**Dual specificity mitogen-activated protein kinase kinase 2 (MAP2K2), Macaca mulatta**

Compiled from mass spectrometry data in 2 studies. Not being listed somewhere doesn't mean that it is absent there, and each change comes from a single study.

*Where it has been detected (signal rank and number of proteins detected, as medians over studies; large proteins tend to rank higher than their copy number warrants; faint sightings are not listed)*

* primary visual cortex: no. 570 of 1200 (1 study)
* entorhinal cortex: no. 620 of 1300 (1 study)
* hypothalamus: no. 1500 of 6100 (1 study)
* hippocampus: no. 1600 of 5800 (1 study)
* supramarginal gyrus: no. 1800 of 6200 (1 study)
* pancreas: no. 1700 of 5300 (1 study)
* frontal pole: no. 1800 of 6000 (1 study)
* heart: no. 1500 of 3300 (1 study)
* superior temporal gyrus: no. 2100 of 6000 (1 study)
* ileocecum: no. 2000 of 5300 (1 study)
* pituitary gland: no. 2500 of 7200 (1 study)
* fallopian tube: no. 2500 of 6400 (1 study)
* adrenal gland: no. 2800 of 7100 (1 study)
* cecum: no. 2800 of 6500 (1 study)
* duodenum: no. 2700 of 5900 (1 study)
* spleen: no. 2900 of 6400 (1 study)
* aortic arch: no. 2600 of 4800 (1 study)
* thyroid gland: no. 2800 of 5000 (1 study)
* lung: no. 3200 of 6200 (1 study)
* uterus: no. 2900 of 4800 (1 study)
* stomach: no. 3700 of 6600 (1 study)
* liver: no. 3300 of 4900 (1 study)
* kidney: no. 3800 of 5900 (1 study)
* skin of back: no. 3600 of 5300 (1 study)
* thymus: no. 4200 of 6800 (1 study)